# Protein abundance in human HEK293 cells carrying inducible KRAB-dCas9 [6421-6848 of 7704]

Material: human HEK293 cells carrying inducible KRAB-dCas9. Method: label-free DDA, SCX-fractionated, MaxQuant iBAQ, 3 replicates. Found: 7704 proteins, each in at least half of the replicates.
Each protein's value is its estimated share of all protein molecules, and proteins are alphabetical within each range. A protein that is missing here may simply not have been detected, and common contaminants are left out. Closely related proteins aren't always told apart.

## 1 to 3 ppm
symbol	name
ABCC5	ATP-binding cassette sub-family C member 5
ABRAXAS1	BRCA1-A complex subunit Abraxas 1
ACSS2	Acetyl-coenzyme A synthetase, cytoplasmic
ADGRL2	Adhesion G protein-coupled receptor L2
ADIPOR2	Adiponectin receptor protein 2
ADNP2	Activity-dependent neuroprotector homeobox protein 2
AFG1L	AFG1-like ATPase
AFTPH	Aftiphilin
AGO3	Protein argonaute-3
ALAS1	5-aminolevulinate synthase, non-specific, mitochondrial
AMOTL1	Angiomotin-like protein 1
ANGEL1	Protein angel homolog 1
ANKH	Mineralization regulator ANKH
ANKRD16	Ankyrin repeat domain-containing protein 16
AP1AR	AP-1 complex-associated regulatory protein
AP1M2	AP-1 complex subunit mu-2
AP4E1	AP-4 complex subunit epsilon-1
APEX2	DNA-(apurinic or apyrimidinic site) endonuclease 2
ARMCX1	Armadillo repeat-containing X-linked protein 1
ASAP1	Arf-GAP with SH3 domain, ANK repeat and PH domain-containing protein 1
ATAT1	Alpha-tubulin N-acetyltransferase 1
ATF6	Cyclic AMP-dependent transcription factor ATF-6 alpha
ATP11C	Phospholipid-transporting ATPase IG
ATP13A3	Polyamine-transporting ATPase 13A3
B3GNT2	N-acetyllactosaminide beta-1,3-N-acetylglucosaminyltransferase 2
BANP	Protein BANP
BAP1	Ubiquitin carboxyl-terminal hydrolase BAP1
BARD1	BRCA1-associated RING domain protein 1
BBS1	BBSome complex member BBS1
BCAR1	Breast cancer anti-estrogen resistance protein 1
BCL9	B-cell CLL/lymphoma 9 protein
BICRA	BRD4-interacting chromatin-remodeling complex-associated protein
BIN1	Myc box-dependent-interacting protein 1
BIRC2	Baculoviral IAP repeat-containing protein 2
C2CD2L	Phospholipid transfer protein C2CD2L
CABLES1	CDK5 and ABL1 enzyme substrate 1
CAMK4	Calcium/calmodulin-dependent protein kinase type IV
CAMKMT	Calmodulin-lysine N-methyltransferase
CAMKV	CaM kinase-like vesicle-associated protein
CAMSAP2	Calmodulin-regulated spectrin-associated protein 2
CAPN15	Calpain-15
CARD19	Caspase recruitment domain-containing protein 19
CARMIL1	F-actin-uncapping protein LRRC16A
CARMIL2	Capping protein, Arp2/3 and myosin-I linker protein 2
CAVIN1	Caveolae-associated protein 1
CDC42BPG	Serine/threonine-protein kinase MRCK gamma
CDC6	Cell division control protein 6 homolog
CDT1	DNA replication factor Cdt1
CELSR1	Cadherin EGF LAG seven-pass G-type receptor 1
CENPC	Centromere protein C
CENPE	Centromere-associated protein E
CENPI	Centromere protein I
CENPK	Centromere protein K
CENPL	Centromere protein L
CEP350	Centrosome-associated protein 350
CEP72	Centrosomal protein of 72 kDa
CGNL1	Cingulin-like protein 1
CHD2	Chromodomain-helicase-DNA-binding protein 2
CHD3	Chromodomain-helicase-DNA-binding protein 3
CHFR	E3 ubiquitin-protein ligase CHFR
CHMP4A	Charged multivesicular body protein 4a
CLGN	Calmegin
CLK3	Dual specificity protein kinase CLK3
CLK4	Dual specificity protein kinase CLK4
CLSPN	Claspin
CLU	Clusterin
CLYBL	Citramalyl-CoA lyase, mitochondrial
CMTR2	Cap-specific mRNA (nucleoside-2'-O-)-methyltransferase 2
CNN1	Calponin-1
CNPY4	Protein canopy homolog 4
COP1	E3 ubiquitin-protein ligase COP1
CORO1A	Coronin-1A
CORO2A	Coronin-2A
CPNE2	Copine-2
CRBN	Protein cereblon
CRTC1	CREB-regulated transcription coactivator 1
CTSH	Pro-cathepsin H
CYBC1	Cytochrome b-245 chaperone 1
CYTH1	Cytohesin-1
D2HGDH	D-2-hydroxyglutarate dehydrogenase, mitochondrial
DAPK1	Death-associated protein kinase 1
DCAF10	DDB1- and CUL4-associated factor 10
DCLRE1B	5' exonuclease Apollo
DEPDC1B	DEP domain-containing protein 1B
DGCR6L/DGCR6	Protein DGCR6L
DGKE	Diacylglycerol kinase epsilon
DHX32	Putative pre-mRNA-splicing factor ATP-dependent RNA helicase DHX32
DHX34	Probable ATP-dependent RNA helicase DHX34
DIPK1B	Divergent protein kinase domain 1B
DIS3L	DIS3-like exonuclease 1
DNAAF2	Protein kintoun
DNAJC16	DnaJ homolog subfamily C member 16
DNM3	Dynamin-3
DOCK11	Dedicator of cytokinesis protein 11
DOK3	Docking protein 3
DTD2	D-aminoacyl-tRNA deacylase 2
DTWD1	tRNA-uridine aminocarboxypropyltransferase 1
DUSP23	Dual specificity protein phosphatase 23
E2F5	Transcription factor E2F5
EFNB2	Ephrin-B2
EIF2AK3	Eukaryotic translation initiation factor 2-alpha kinase 3
ELP5	Elongator complex protein 5
EPHA7	Ephrin type-A receptor 7
EPS8L2	Epidermal growth factor receptor kinase substrate 8-like protein 2
ERAP1	Endoplasmic reticulum aminopeptidase 1
ERCC6L	DNA excision repair protein ERCC-6-like
EXO1	Exonuclease 1
FAM117B	Protein FAM117B
FAM241B	Protein FAM241B
FAN1	Fanconi-associated nuclease 1
FANCC	Fanconi anemia group C protein
FBXL6	F-box/LRR-repeat protein 6
FBXO46	F-box only protein 46
FBXW2	F-box/WD repeat-containing protein 2
FBXW9	F-box/WD repeat-containing protein 9
FER	Tyrosine-protein kinase Fer
FERRY3	Ferry endosomal RAB5 effector complex subunit 3
FGFR1	Fibroblast growth factor receptor 1
FHIP1A	FHF complex subunit HOOK-interacting protein 1A
FIZ1	Flt3-interacting zinc finger protein 1
FNDC3B	Fibronectin type III domain-containing protein 3B
FOXO1	Forkhead box protein O1
FUT11	GDP-fucose protein O-fucosyltransferase 4
FUT8	Alpha-(1,6)-fucosyltransferase
GALNT3	Polypeptide N-acetylgalactosaminyltransferase 3
GCC1	GRIP and coiled-coil domain-containing protein 1
GJC1	Gap junction gamma-1 protein
GLCE	D-glucuronyl C5-epimerase
GLT8D1	Glycosyltransferase 8 domain-containing protein 1
GNA12	Guanine nucleotide-binding protein subunit alpha-12
GOLGA1	Golgin subfamily A member 1
GOSR2	Golgi SNAP receptor complex member 2
GPN2	GPN-loop GTPase 2
GPR107	Protein GPR107
GPRIN1	G protein-regulated inducer of neurite outgrowth 1
GSE1	Genetic suppressor element 1
GTF3A	Transcription factor IIIA
HACE1	E3 ubiquitin-protein ligase HACE1
HAPSTR1	HUWE1-associated protein modifying stress responses 1
HDAC7	Histone deacetylase 7
HELZ2	3'-5' exoribonuclease HELZ2
HERC1	Probable E3 ubiquitin-protein ligase HERC1
HLA-E	HLA class I histocompatibility antigen, alpha chain E
HOOK2	Protein Hook homolog 2
HOXB9	Homeobox protein Hox-B9
HYI	Putative hydroxypyruvate isomerase
IFNGR1	Interferon gamma receptor 1
IFT52	Intraflagellar transport protein 52 homolog
IFT74	Intraflagellar transport protein 74 homolog
IFT88	Intraflagellar transport protein 88 homolog
INO80B	INO80 complex subunit B
IQSEC2	IQ motif and SEC7 domain-containing protein 2
ITGB5	Integrin beta-5
ITM2C	Integral membrane protein 2C
ITPR2	Inositol 1,4,5-trisphosphate-gated calcium channel ITPR2
KANSL3	KAT8 regulatory NSL complex subunit 3
KAT6A	Histone acetyltransferase KAT6A
KBTBD8	Kelch repeat and BTB domain-containing protein 8
KDM2B	Lysine-specific demethylase 2B
KDM4B	Lysine-specific demethylase 4B
KIAA1549	UPF0606 protein KIAA1549
KLHL12	Kelch-like protein 12
KLHL8	Kelch-like protein 8
LAD1	Ladinin-1
LDLR	Low-density lipoprotein receptor
LENG9	Leukocyte receptor cluster member 9
LIPT2	Octanoyl-[acyl-carrier-protein]:protein N-octanoyltransferase LIPT2, mitochondrial
LNX2	Ligand of Numb protein X 2
LONP2	Lon protease homolog 2, peroxisomal
LZTS2	Leucine zipper putative tumor suppressor 2
MAN1B1	Endoplasmic reticulum mannosyl-oligosaccharide 1,2-alpha-mannosidase
MAP2K5	Dual specificity mitogen-activated protein kinase kinase 5
MET	Hepatocyte growth factor receptor
MEX3C	RNA-binding E3 ubiquitin-protein ligase MEX3C
MEX3D	RNA-binding protein MEX3D
MIB2	E3 ubiquitin-protein ligase MIB2
MICAL2	[F-actin]-monooxygenase MICAL2
MIDEAS	Mitotic deacetylase-associated SANT domain protein
MIS18BP1	Mis18-binding protein 1
MLXIP	MLX-interacting protein
MNT	Max-binding protein MNT
MON1A	Vacuolar fusion protein MON1 homolog A
MPDZ	Multiple PDZ domain protein
MPV17L2	Mpv17-like protein 2
MRS2	Magnesium transporter MRS2 homolog, mitochondrial
MTCL1	Microtubule cross-linking factor 1
MTFMT	Methionyl-tRNA formyltransferase, mitochondrial
MTM1	Myotubularin
MTMR3	Phosphatidylinositol-3,5-bisphosphate 3-phosphatase MTMR3
MYL9	Myosin regulatory light polypeptide 9
NACAD	NAC-alpha domain-containing protein 1
NAT1	Arylamine N-acetyltransferase 1
NCOA2	Nuclear receptor coactivator 2
NCOA6	Nuclear receptor coactivator 6
NEIL2	Endonuclease 8-like 2
NEK6	Serine/threonine-protein kinase Nek6
NET1	Neuroepithelial cell-transforming gene 1 protein
NFAT5	Nuclear factor of activated T-cells 5
NFATC1	Nuclear factor of activated T-cells, cytoplasmic 1
NFKB2	Nuclear factor NF-kappa-B p100 subunit
NHSL1	NHS-like protein 1
NLGN4X	Neuroligin-4, X-linked
NMNAT1	Nicotinamide/nicotinic acid mononucleotide adenylyltransferase 1
NOL4L	Nucleolar protein 4-like
NPEPL1	Probable aminopeptidase NPEPL1
NPHP4	Nephrocystin-4
NPRL3	GATOR1 complex protein NPRL3
NR2C2	Nuclear receptor subfamily 2 group C member 2
NSD1	Histone-lysine N-methyltransferase, H3 lysine-36 specific
NSMAF	Protein FAN
NSUN3	tRNA (cytosine(34)-C(5))-methyltransferase, mitochondrial
OGFRL1	Opioid growth factor receptor-like protein 1
OMA1	Metalloendopeptidase OMA1, mitochondrial
OPTN	Optineurin
OTULINL	Inactive ubiquitin thioesterase OTULINL
PACS2	Phosphofurin acidic cluster sorting protein 2
PAN2	PAN2-PAN3 deadenylation complex catalytic subunit PAN2
PANK3	Pantothenate kinase 3
PARP14	Protein mono-ADP-ribosyltransferase PARP14
PCDHA6/PCDHA10/PCDHA7/…	Protocadherin alpha-6
PCMTD2	Protein-L-isoaspartate O-methyltransferase domain-containing protein 2
PEX13	Peroxisomal membrane protein PEX13
PEX6	Peroxisomal ATPase PEX6
PFKFB3	6-phosphofructo-2-kinase/fructose-2,6-bisphosphatase 3
PHF12	PHD finger protein 12
PIK3C2B	Phosphatidylinositol 4-phosphate 3-kinase C2 domain-containing subunit beta
PIK3CB	Phosphatidylinositol 4,5-bisphosphate 3-kinase catalytic subunit beta isoform
PIKFYVE	1-phosphatidylinositol 3-phosphate 5-kinase
PIP5K1C	Phosphatidylinositol 4-phosphate 5-kinase type-1 gamma
PJA1	E3 ubiquitin-protein ligase Praja-1
PKP4	Plakophilin-4
PLCL2	Inactive phospholipase C-like protein 2
PLPP6	Polyisoprenoid diphosphate/phosphate phosphohydrolase PLPP6
POC1A	POC1 centriolar protein homolog A
POLQ	DNA polymerase theta
POMGNT1	Protein O-linked-mannose beta-1,2-N-acetylglucosaminyltransferase 1
POTEE/POTEF/POTEI	POTE ankyrin domain family member E
PPM1H	Protein phosphatase 1H
PPP1R13B	Apoptosis-stimulating of p53 protein 1
PPP1R9A	Neurabin-1
PPP2R3C	Serine/threonine-protein phosphatase 2A regulatory subunit B'' subunit gamma
PROM1	Prominin-1
PRTFDC1	Phosphoribosyltransferase domain-containing protein 1
PTAR1	Protein prenyltransferase alpha subunit repeat-containing protein 1
PTEN	Phosphatidylinositol 3,4,5-trisphosphate 3-phosphatase and dual-specificity protein phosphatase PTEN
PTPN14	Tyrosine-protein phosphatase non-receptor type 14
PTRH1	Peptidyl-tRNA hydrolase
PYGO2	Pygopus homolog 2
R3HDM2	R3H domain-containing protein 2
RAB27A	Ras-related protein Rab-27A
RAB29	Ras-related protein Rab-7L1
RALGAPA1	Ral GTPase-activating protein subunit alpha-1
RAPGEF1	Rap guanine nucleotide exchange factor 1
RBM47	RNA-binding protein 47
RBM48	RNA-binding protein 48
RBSN	Rabenosyn-5
RCBTB2	RCC1 and BTB domain-containing protein 2
RCN3	Reticulocalbin-3
RECQL4	ATP-dependent DNA helicase Q4
RHBDF2	Inactive rhomboid protein 2
RIOK3	Serine/threonine-protein kinase RIO3
RIPOR2	Rho family-interacting cell polarization regulator 2
RNASEL	2-5A-dependent ribonuclease
RNF128	E3 ubiquitin-protein ligase RNF128
RNF146	E3 ubiquitin-protein ligase RNF146
RNF149	E3 ubiquitin-protein ligase RNF149
ROR1	Inactive tyrosine-protein kinase transmembrane receptor ROR1
RUSC1	AP-4 complex accessory subunit RUSC1
RXRA/RXRG	Retinoic acid receptor RXR-alpha
S100PBP	S100P-binding protein
SASH1	SAM and SH3 domain-containing protein 1
SCYL3	Protein-associating with the carboxyl-terminal domain of ezrin
SDCCAG8	Serologically defined colon cancer antigen 8
SEMA4B	Semaphorin-4B
SEPSECS	O-phosphoseryl-tRNA(Sec) selenium transferase
SEPTIN5	Septin-5
SERINC3	Serine incorporator 3
SERPINE2	Glia-derived nexin
SESN2	Sestrin-2
SESN3	Sestrin-3
SETD1B	Histone-lysine N-methyltransferase SETD1B
SEZ6L2	Seizure 6-like protein 2
SGO2	Shugoshin 2
SH3BP4	SH3 domain-binding protein 4
SHKBP1	SH3KBP1-binding protein 1
SHROOM2	Protein Shroom2
SIMC1	SUMO-interacting motif-containing protein 1
SIRT3	NAD-dependent protein deacetylase sirtuin-3, mitochondrial
SLC25A46	Mitochondrial outer membrane protein SLC25A46
SLC27A3	Long-chain fatty acid transport protein 3
SLC35A3	UDP-N-acetylglucosamine transporter
SLC44A1	Choline transporter-like protein 1
SLC4A2	Anion exchange protein 2
SLC7A8	Large neutral amino acids transporter small subunit 2
SLC9A6	Sodium/hydrogen exchanger 6
SLIT2	Slit homolog 2 protein
SMPD2	Sphingomyelin phosphodiesterase 2
SNAPC1	snRNA-activating protein complex subunit 1
SORT1	Sortilin
SOS1	Son of sevenless homolog 1
SPECC1	Cytospin-B
SPIN2B/SPIN2A	Spindlin-2B
SPOP	Speckle-type POZ protein
SSX2IP	Afadin- and alpha-actinin-binding protein
SURF1	Surfeit locus protein 1
SUSD5	Sushi domain-containing protein 5
SYN3	Synapsin-3
SYP	Synaptophysin
SYT1	Synaptotagmin-1
TACC1	Transforming acidic coiled-coil-containing protein 1
TADA2A	Transcriptional adapter 2-alpha
TAF1	Transcription initiation factor TFIID subunit 1
TBC1D22A	TBC1 domain family member 22A
TBC1D8B	TBC1 domain family member 8B
TBL1X/TBL1Y	F-box-like/WD repeat-containing protein TBL1X
TCF12	Transcription factor 12
TDRP	Testis development-related protein
TENT2	Poly(A) RNA polymerase GLD2
TEPSIN	AP-4 complex accessory subunit Tepsin
TGIF2	Homeobox protein TGIF2
TGOLN2	Trans-Golgi network integral membrane protein 2
TLE4	Transducin-like enhancer protein 4
TMCO6	Transmembrane and coiled-coil domain-containing protein 6
TMEM131	Transmembrane protein 131
TMEM161B	Transmembrane protein 161B
TMEM164	Transmembrane protein 164
TMEM231	Transmembrane protein 231
TMPPE	Transmembrane protein with metallophosphoesterase domain
TOR2A	Torsin-2A
TRAPPC9	Trafficking protein particle complex subunit 9
TRIM22	E3 ubiquitin-protein ligase TRIM22
TRIM5	Tripartite motif-containing protein 5
TRIM71	E3 ubiquitin-protein ligase TRIM71
TRMT61B	tRNA (adenine(58)-N(1))-methyltransferase, mitochondrial
TTC13	Tetratricopeptide repeat protein 13
TTLL4	Tubulin monoglutamylase TTLL4
UGGT2	UDP-glucose:glycoprotein glucosyltransferase 2
UNC119	Protein unc-119 homolog A
UPF3A	Regulator of nonsense transcripts 3A
USF2	Upstream stimulatory factor 2
UST	Uronyl 2-sulfotransferase
UTF1	Undifferentiated embryonic cell transcription factor 1
VAMP8	Vesicle-associated membrane protein 8
WDR24	GATOR2 complex protein WDR24
WDR25	WD repeat-containing protein 25
WFS1	Wolframin
WIPF1	WAS/WASL-interacting protein family member 1
WNK3	Serine/threonine-protein kinase WNK3
WWOX	WW domain-containing oxidoreductase
XPR1	Solute carrier family 53 member 1
XYLT1	Xylosyltransferase 1
YEATS2	YEATS domain-containing protein 2
ZBTB40	Zinc finger and BTB domain-containing protein 40
ZBTB7B	Zinc finger and BTB domain-containing protein 7B
ZCCHC4	rRNA N(6)-adenosine-methyltransferase ZCCHC4
ZDHHC13	Palmitoyltransferase ZDHHC13
ZFHX4	Zinc finger homeobox protein 4
ZFYVE1	Zinc finger FYVE domain-containing protein 1
ZFYVE19	Abscission/NoCut checkpoint regulator
ZHX3	Zinc fingers and homeoboxes protein 3
ZIC5	Zinc finger protein ZIC 5
ZNF286A/ZNF286B	Zinc finger protein 286A
ZNF316	Zinc finger protein 316
ZNF318	Zinc finger protein 318
ZNF362	Zinc finger protein 362
ZNF580	Zinc finger protein 580
ZNF592	Zinc finger protein 592
ZNF609	Zinc finger protein 609
ZNF701	Zinc finger protein 701
ZNF724	Zinc finger protein 724
ZUP1	Zinc finger-containing ubiquitin peptidase 1
ZZZ3	ZZ-type zinc finger-containing protein 3

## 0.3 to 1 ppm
gene	name
ANKIB1	Ankyrin repeat and IBR domain-containing protein 1
ARHGAP4	Rho GTPase-activating protein 4
ATG4A	Cysteine protease ATG4A
ATRN	Attractin
BORCS6	BLOC-1-related complex subunit 6
CCDC90B	Coiled-coil domain-containing protein 90B, mitochondrial
CEP112	Centrosomal protein of 112 kDa
CHSY3	Chondroitin sulfate synthase 3
CLK1	Dual specificity protein kinase CLK1
DENND4A	C-myc promoter-binding protein
DGLUCY	D-glutamate cyclase, mitochondrial
DPP8	Dipeptidyl peptidase 8
EFCAB14	EF-hand calcium-binding domain-containing protein 14
EHD3	EH domain-containing protein 3
ENOSF1	Mitochondrial enolase superfamily member 1
FAM83F	Protein FAM83F
FZD2	Frizzled-2
GGT1/GGT3P/GGT2P	Glutathione hydrolase 1 proenzyme
GOLGA4	Golgin subfamily A member 4
HPSE	Heparanase
IDO1	Indoleamine 2,3-dioxygenase 1
KDM5B	Lysine-specific demethylase 5B
KSR1	Kinase suppressor of Ras 1
LLGL2	LLGL scribble cell polarity complex component 2
LMO7	LIM domain only protein 7
MARF1	Meiosis regulator and mRNA stability factor 1
MCPH1	Microcephalin
MECOM	Histone-lysine N-methyltransferase MECOM
METTL25	Probable methyltransferase-like protein 25
NAAA	N-acylethanolamine-hydrolyzing acid amidase
NOS1AP	Carboxyl-terminal PDZ ligand of neuronal nitric oxide synthase protein
PKN3	Serine/threonine-protein kinase N3
PMM1	Phosphomannomutase 1
PRKD3	Serine/threonine-protein kinase D3
RAB42	Ras-related protein Rab-42
RASSF8	Ras association domain-containing protein 8
RC3H1	Roquin-1
RIMKLB	Beta-citrylglutamate synthase B
RND3	Rho-related GTP-binding protein RhoE
SCAP	Sterol regulatory element-binding protein cleavage-activating protein
SMG6	Telomerase-binding protein EST1A
SMYD4	Protein-lysine N-methyltransferase SMYD4
SPG11	Spatacsin
SPHK1	Sphingosine kinase 1
TAF1A	TATA box-binding protein-associated factor RNA polymerase I subunit A
TAPBP	Tapasin
TDRD7	Tudor domain-containing protein 7
TRDMT1	tRNA (cytosine(38)-C(5))-methyltransferase
TRIM13	E3 ubiquitin-protein ligase TRIM13
TRIM3	Tripartite motif-containing protein 3
TTC31	Tetratricopeptide repeat protein 31
ZBTB39	Zinc finger and BTB domain-containing protein 39
ZFP14	Zinc finger protein 14 homolog
ZNF417	Zinc finger protein 417
ZNF507	Zinc finger protein 507
ZNF800	Zinc finger protein 800